## Sus scrofa Alanyl-tRNA synthetase (AARS)

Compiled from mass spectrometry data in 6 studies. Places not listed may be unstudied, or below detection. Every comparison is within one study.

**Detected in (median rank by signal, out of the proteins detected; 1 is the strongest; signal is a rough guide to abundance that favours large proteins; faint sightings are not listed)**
- duodenum; rank 550 of 3500 (1 study)
- stomach pylorus; rank 530 of 3000 (1 study)
- distal colon; rank 680 of 3200 (1 study)
- peripheral blood mononuclear cells; rank 660 of 2800 (1 study)
- left ventricle; rank 920 of 5000 (1 study)
- stomach fundus; rank 640 of 2400 (1 study)
- left atrium; rank 970 of 5200 (1 study)
- cecum; rank 800 of 3500 (1 study)
- right ventricle; rank 960 of 5000 (1 study)
- right atrium; rank 1000 of 5200 (1 study)
- proximal colon; rank 870 of 3500 (1 study)
- jejunum; rank 890 of 3500 (1 study)
- ileum; rank 980 of 3300 (1 study)
- granulosa cells; rank 1300 of 4300 (1 study)
- heart; rank 810 of 1400 (1 study)
- oocytes; rank 1100 of 1700 (1 study)